Plasma metabolites in male Snell dwarf mice versus normal littermates (positive mode)

Snell dwarf mice carry a Pit1 mutation and lack growth hormone, prolactin and thyroid-stimulating hormone, and they live much longer than normal mice. Plasma from young adult male dwarfs and their normal littermates was collected after a 4-hour fast.

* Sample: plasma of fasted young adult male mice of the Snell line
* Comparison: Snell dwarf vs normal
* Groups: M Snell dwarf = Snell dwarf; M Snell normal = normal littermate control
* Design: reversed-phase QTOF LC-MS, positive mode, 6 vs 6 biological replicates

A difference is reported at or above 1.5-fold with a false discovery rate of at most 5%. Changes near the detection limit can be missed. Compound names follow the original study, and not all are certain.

Of 55 compounds compared, 10 were higher and 9 lower in “M Snell dwarf” than in “M Snell normal”.

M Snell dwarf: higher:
* CAR 12:0  11x, 6/6 agree
* 2-Hydroxyquinoline  4.6x, 6/6 agree
* 1-Methylnicotinamide  3.8x, 6/6 agree
* Methyl indole-3-acetate  3.5x, 6/6 agree
* 4-Pyridoxic acid  2.5x, 5/5 agree
* Pipecolic acid  2.2x, 5/5 agree
* N-Acetyltryptophan  2.1x, 6/6 agree
* N-Acetylphenylalanine  2x, 6/6 agree
* Pantothenic acid  1.9x, 6/6 agree
* Azelaic acid  1.5x, 6/6 agree

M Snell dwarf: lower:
* Epinephrine  4.1x, 4/4 agree
* 5-Hydroxytryptophan  2.9x, 3/3 agree
* MG 18:1  2.8x, 6/6 agree
* Glutathione disulfide  2.4x, 6/6 agree
* Creatine  2.1x, 6/6 agree
* Glucose  2.1x, 6/6 agree
* Choline  1.9x, 6/6 agree
* Sarcosine  1.8x, 5/5 agree
* Isovalerylcarnitine (tentative)  1.6x, 6/6 agree

Lauroylcarnitine (CAR 12:0) is strongly higher in dwarfs, as are 1-methylnicotinamide and pipecolic acid. Epinephrine, 5-hydroxytryptophan, creatine and glucose are lower. Isovalerylcarnitine is only tentatively identified.